# Small molecules in an ethanol extract of duck confit breast

Duck breast prepared as confit, cooked slowly in fat and served medium rare, was extracted in ethanol and profiled by reversed-phase LC-MS/MS in positive ion mode. Identifications come from matching fragment spectra to reference libraries and cover only a handful of compounds.

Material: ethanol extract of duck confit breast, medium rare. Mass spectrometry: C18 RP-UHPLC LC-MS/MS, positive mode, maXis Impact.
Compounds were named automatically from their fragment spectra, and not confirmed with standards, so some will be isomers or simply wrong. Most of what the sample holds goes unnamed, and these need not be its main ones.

Carnosine; Piperylin; Tryptophan; Tyrosine.

Carnosine, a histidine-containing dipeptide abundant in skeletal muscle, is a typical marker of meat. Piperylin is a black pepper alkaloid and most likely reflects seasoning.